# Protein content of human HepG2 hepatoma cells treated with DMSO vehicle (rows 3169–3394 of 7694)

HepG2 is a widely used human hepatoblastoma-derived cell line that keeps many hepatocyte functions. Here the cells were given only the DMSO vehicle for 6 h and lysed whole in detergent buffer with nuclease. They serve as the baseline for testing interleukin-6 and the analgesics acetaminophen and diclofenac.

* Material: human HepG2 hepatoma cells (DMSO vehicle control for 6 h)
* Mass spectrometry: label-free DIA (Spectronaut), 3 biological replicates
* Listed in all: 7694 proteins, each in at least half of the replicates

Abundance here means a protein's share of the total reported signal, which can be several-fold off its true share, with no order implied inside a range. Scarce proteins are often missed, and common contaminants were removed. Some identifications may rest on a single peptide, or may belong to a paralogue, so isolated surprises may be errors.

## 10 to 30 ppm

| Gene name | Name |
| --- | --- |
| ABCC2 | ATP-binding cassette sub-family C member 2 |
| ACTR10 | Actin-related protein 10 |
| ACYP2 | Acylphosphatase-2 |
| AKAP8 | A-kinase anchor protein 8 |
| ANK2 | Ankyrin-2 |
| ANKS1A | Ankyrin repeat and SAM domain-containing protein 1A |
| ANXA3 | Annexin A3 |
| AP1G2 | AP-1 complex subunit gamma-like 2 |
| APOL2 | Apolipoprotein L2 |
| ARFIP1 | Arfaptin-1 |
| ASCC2 | Activating signal cointegrator 1 complex subunit 2 |
| ASF1A | Histone chaperone ASF1A |
| ATAD2B | ATPase family AAA domain-containing protein 2B |
| ATE1 | Arginyl-tRNA--protein transferase 1 |
| ATG16L1 | Autophagy-related protein 16-1 |
| ATP6AP2 | Renin receptor |
| ATPAF1 | ATP synthase mitochondrial F1 complex assembly factor 1 |
| ATXN7L3B | Ataxin-7-like protein 3B |
| BCL2L1 | Bcl-2-like protein 1 |
| BPNT2 | Golgi-resident adenosine 3',5'-bisphosphate 3'-phosphatase |
| BPTF | Nucleosome-remodeling factor subunit BPTF |
| BROX | BRO1 domain-containing protein BROX |
| CBR4 | 3-oxoacyl-[acyl-carrier-protein] reductase |
| CCDC43 | Coiled-coil domain-containing protein 43 |
| CCDC93 | Coiled-coil domain-containing protein 93 |
| CD151 | CD151 antigen |
| CDC123 | Translation initiation factor eIF2 assembly protein |
| CDC23 | Cell division cycle protein 23 homolog |
| CDIPT | CDP-diacylglycerol--inositol 3-phosphatidyltransferase |
| CDK5RAP3 | CDK5 regulatory subunit-associated protein 3 |
| CDKN1A | Cyclin-dependent kinase inhibitor 1 |
| CEMIP2 | Cell surface hyaluronidase CEMIP2 |
| CHPF | Chondroitin sulfate synthase 2 |
| CHST13 | Carbohydrate sulfotransferase 13 |
| CLCC1 | Chloride channel CLIC-like protein 1 |
| CLGN | Calmegin |
| CNOT2 | CCR4-NOT transcription complex subunit 2 |
| COG1 | Conserved oligomeric Golgi complex subunit 1 |
| COG5 | Conserved oligomeric Golgi complex subunit 5 |
| COG7 | Conserved oligomeric Golgi complex subunit 7 |
| CORO2A | Coronin-2A |
| CREBBP | CREB-binding protein |
| CRIPT | Cysteine-rich PDZ-binding protein |
| CTDP1 | RNA polymerase II subunit A C-terminal domain phosphatase |
| CTDSPL2 | CTD small phosphatase-like protein 2 |
| CTR9 | RNA polymerase-associated protein CTR9 homolog |
| CWC27 | Spliceosome-associated protein CWC27 homolog |
| DCAKD | Dephospho-CoA kinase domain-containing protein |
| DGAT1 | Diacylglycerol O-acyltransferase 1 |
| DHX37 | Probable ATP-dependent RNA helicase DHX37 |
| DIAPH2 | Protein diaphanous homolog 2 |
| DMAC2L | ATP synthase subunit s, mitochondrial |
| DMAP1 | DNA methyltransferase 1-associated protein 1 |
| DYNLL2 | Dynein light chain 2, cytoplasmic |
| EARS2 | Nondiscriminating glutamyl-tRNA synthetase EARS2, mitochondrial |
| EEFSEC | Selenocysteine-specific elongation factor |
| EI24 | Etoposide-induced protein 2.4 homolog |
| EMC6 | ER membrane protein complex subunit 6 |
| EPS8 | Epidermal growth factor receptor kinase substrate 8 |
| ERBB2 | Receptor tyrosine-protein kinase erbB-2 |
| EVA1A | Protein eva-1 homolog A |
| EXOSC5 | Exosome complex component RRP46 |
| F10 | Coagulation factor X |
| FGFR4 | Fibroblast growth factor receptor 4 |
| FNBP4 | Formin-binding protein 4 |
| FNTB | Protein farnesyltransferase subunit beta |
| FOXK1 | Forkhead box protein K1 |
| GABARAPL2 | Gamma-aminobutyric acid receptor-associated protein-like 2 |
| GASK1B | Golgi-associated kinase 1B |
| GMFB | Glia maturation factor beta |
| GNA13 | Guanine nucleotide-binding protein subunit alpha-13 |
| GRB7 | Growth factor receptor-bound protein 7 |
| GRK2 | Beta-adrenergic receptor kinase 1 |
| GSTA4 | Glutathione S-transferase A4 |
| GSTZ1 | Maleylacetoacetate isomerase |
| GTF3C4 | General transcription factor 3C polypeptide 4 |
| HCCS | Holocytochrome c-type synthase |
| HDHD2 | Haloacid dehalogenase-like hydrolase domain-containing protein 2 |
| HOGA1 | 4-hydroxy-2-oxoglutarate aldolase, mitochondrial |
| HPF1 | Histone PARylation factor 1 |
| HSPBP1 | Hsp70-binding protein 1 |
| IFI35 | Interferon-induced 35 kDa protein |
| IGSF1 | Immunoglobulin superfamily member 1 |
| INTS9 | Integrator complex subunit 9 |
| JAK1 | Tyrosine-protein kinase JAK1 |
| KDM2A | Lysine-specific demethylase 2A |
| KHK | Ketohexokinase |
| KIF11 | Kinesin-like protein KIF11 |
| KIF15 | Kinesin-like protein KIF15 |
| KIF4A | Chromosome-associated kinesin KIF4A |
| KIFC1 | Kinesin-like protein KIFC1 |
| KLC1 | Kinesin light chain 1 |
| LACTB2 | Endoribonuclease LACTB2 |
| LDHD | Probable D-lactate dehydrogenase, mitochondrial |
| LEMD3 | Inner nuclear membrane protein Man1 |
| LHPP | Phospholysine phosphohistidine inorganic pyrophosphate phosphatase |
| LIN7A | Protein lin-7 homolog A |
| MAD1L1 | Mitotic spindle assembly checkpoint protein MAD1 |
| MAPK13 | Mitogen-activated protein kinase 13 |
| MAPKAPK3 | MAP kinase-activated protein kinase 3 |
| MCF2L | Guanine nucleotide exchange factor DBS |
| MCRIP1 | Mapk-regulated corepressor-interacting protein 1 |
| MED18 | Mediator of RNA polymerase II transcription subunit 18 |
| MED20 | Mediator of RNA polymerase II transcription subunit 20 |
| MEMO1 | Protein MEMO1 |
| MGAT2 | Alpha-1,6-mannosyl-glycoprotein 2-beta-N-acetylglucosaminyltransferase |
| MLYCD | Malonyl-CoA decarboxylase, mitochondrial |
| MON2 | Protein MON2 homolog |
| MRPS14 | Small ribosomal subunit protein uS14m |
| MRPS18C | Small ribosomal subunit protein bS18m |
| MTFP1 | Mitochondrial fission process protein 1 |
| MYEF2 | Myelin expression factor 2 |
| MYLK | Myosin light chain kinase, smooth muscle |
| NARS2 | Asparaginyl-tRNA synthetase |
| NBN | Nibrin |
| NDUFAF7 | Protein arginine methyltransferase NDUFAF7, mitochondrial |
| NDUFB8 | NADH dehydrogenase [ubiquinone] 1 beta subcomplex subunit 8, mitochondrial |
| NLE1 | Notchless protein homolog 1 |
| NOL11 | Nucleolar protein 11 |
| NR2C2AP | Nuclear receptor 2C2-associated protein |
| NT5C2 | Cytosolic purine 5'-nucleotidase |
| NT5E | 5'-nucleotidase |
| NUBPL | Iron-sulfur cluster transfer protein NUBPL |
| NUDCD3 | NudC domain-containing protein 3 |
| NUDT16L1 | Tudor-interacting repair regulator protein |
| OBSL1 | Obscurin-like protein 1 |
| OCIAD1 | OCIA domain-containing protein 1 |
| OGA | Protein O-GlcNAcase |
| OGT | UDP-N-acetylglucosamine--peptide N-acetylglucosaminyltransferase 110 kDa subunit |
| ORC4 | Origin recognition complex subunit 4 |
| PHF23 | PHD finger protein 23 |
| PHF8 | Histone lysine demethylase PHF8 |
| PIGU | GPI-anchor transamidase component PIGU |
| PIK3R4 | Phosphoinositide 3-kinase regulatory subunit 4 |
| PIP4K2C | Phosphatidylinositol 5-phosphate 4-kinase type-2 gamma |
| PITPNA | Phosphatidylinositol transfer protein alpha isoform |
| PITRM1 | Presequence protease, mitochondrial |
| PLAA | Phospholipase A-2-activating protein |
| PLXNB2 | Plexin-B2 |
| PNKP | Bifunctional polynucleotide phosphatase/kinase |
| POLR2G | DNA-directed RNA polymerase II subunit RPB7 |
| POLR2L | DNA-directed RNA polymerases I, II, and III subunit RPABC5 |
| POM121C | Nuclear envelope pore membrane protein POM 121C |
| PON3 | Serum paraoxonase/lactonase 3 |
| POT1 | Protection of telomeres protein 1 |
| PPIP5K2 | Inositol hexakisphosphate and diphosphoinositol-pentakisphosphate kinase 2 |
| PPM1B | Protein phosphatase 1B |
| PPT2 | Lysosomal thioesterase PPT2 |
| PRRC2B | Protein PRRC2B |
| PSMD10 | 26S proteasome non-ATPase regulatory subunit 10 |
| PTBP3 | Polypyrimidine tract-binding protein 3 |
| PTPN23 | Tyrosine-protein phosphatase non-receptor type 23 |
| PUS10 | tRNA pseudouridine synthase Pus10 |
| RAB11FIP1 | Rab11 family-interacting protein 1 |
| RAB43 | Ras-related protein Rab-43 |
| RALGAPA1 | Ral GTPase-activating protein subunit alpha-1 |
| RBM7 | RNA-binding protein 7 |
| RCN1 | Reticulocalbin-1 |
| RCOR1 | REST corepressor 1 |
| RHOB | Rho-related GTP-binding protein RhoB |
| RHOG | Rho-related GTP-binding protein RhoG |
| RING1 | E3 ubiquitin-protein ligase RING1 |
| RIOX2 | Ribosomal oxygenase 2 |
| RNF20 | E3 ubiquitin-protein ligase BRE1A |
| RPL26L1 | Ribosomal protein uL24-like |
| RPL37 | Large ribosomal subunit protein eL37 |
| RPL7L1 | Ribosomal protein uL30-like |
| RPP25L | Ribonuclease P protein subunit p25-like protein |
| RPS6KA1 | Ribosomal protein S6 kinase alpha-1 |
| RPUSD4 | Pseudouridylate synthase RPUSD4, mitochondrial |
| RUFY1 | RUN and FYVE domain-containing protein 1 |
| SCAF1 | Splicing factor, arginine/serine-rich 19 |
| SCARB1 | Scavenger receptor class B member 1 |
| SDAD1 | Protein SDA1 homolog |
| SDF2 | Stromal cell-derived factor 2 |
| SERPINA3 | Alpha-1-antichymotrypsin |
| SETD3 | Actin-histidine N-methyltransferase |
| SFSWAP | Splicing factor, suppressor of white-apricot homolog |
| SFXN2 | Sideroflexin-2 |
| SH3BGRL3 | SH3 domain-binding glutamic acid-rich-like protein 3 |
| SH3BP1 | SH3 domain-binding protein 1 |
| SKIC8 | Superkiller complex protein 8 |
| SLC25A15 | Mitochondrial ornithine transporter 1 |
| SLC44A1 | Choline transporter-like protein 1 |
| SMARCC2 | SWI/SNF complex subunit SMARCC2 |
| SNX4 | Sorting nexin-4 |
| SPTLC3 | Serine palmitoyltransferase 3 |
| SPTY2D1 | Protein SPT2 homolog |
| STAG2 | Cohesin subunit SA-2 |
| STEAP3 | Metalloreductase STEAP3 |
| STK26 | Serine/threonine-protein kinase 26 |
| STRIP1 | Striatin-interacting protein 1 |
| STX18 | Syntaxin-18 |
| TAF6 | Transcription initiation factor TFIID subunit 6 |
| TBC1D24 | TBC1 domain family member 24 |
| TBCE | Tubulin-specific chaperone E |
| TBL3 | Transducin beta-like protein 3 |
| TMEM11 | Transmembrane protein 11, mitochondrial |
| TMEM115 | Transmembrane protein 115 |
| TMEM209 | Transmembrane protein 209 |
| TRIP13 | Pachytene checkpoint protein 2 homolog |
| TRMT61A | tRNA (adenine(58)-N(1))-methyltransferase catalytic subunit TRMT61A |
| TTC27 | Tetratricopeptide repeat protein 27 |
| TTC4 | Tetratricopeptide repeat protein 4 |
| TTI1 | TELO2-interacting protein 1 homolog |
| TTLL3 | Tubulin monoglycylase TTLL3 |
| UBE2E1 | Ubiquitin-conjugating enzyme E2 E1 |
| UBE2Q1 | Ubiquitin-conjugating enzyme E2 Q1 |
| UBIAD1 | UbiA prenyltransferase domain-containing protein 1 |
| UBL4A | Ubiquitin-like protein 4A |
| UCK1 | Uridine-cytidine kinase 1 |
| UQCC2 | Ubiquinol-cytochrome c reductase complex assembly factor 2 |
| USP15 | Ubiquitin carboxyl-terminal hydrolase 15 |
| USP33 | Ubiquitin carboxyl-terminal hydrolase 33 |
| UTP4 | U3 small nucleolar RNA-associated protein 4 homolog |
| VPS25 | Vacuolar protein-sorting-associated protein 25 |
| WARS2 | Tryptophan--tRNA ligase, mitochondrial |
| WASF2 | Actin-binding protein WASF2 |
| WASL | Actin nucleation-promoting factor WASL |
| WDR70 | WD repeat-containing protein 70 |
| XPO4 | Exportin-4 |
| ZC3HC1 | Zinc finger C3HC-type protein 1 |
| ZCCHC9 | Zinc finger CCHC domain-containing protein 9 |
| ZGPAT | Zinc finger CCCH-type with G patch domain-containing protein |
| ZNF668 | Zinc finger protein 668 |
| ZNF830 | Zinc finger protein 830 |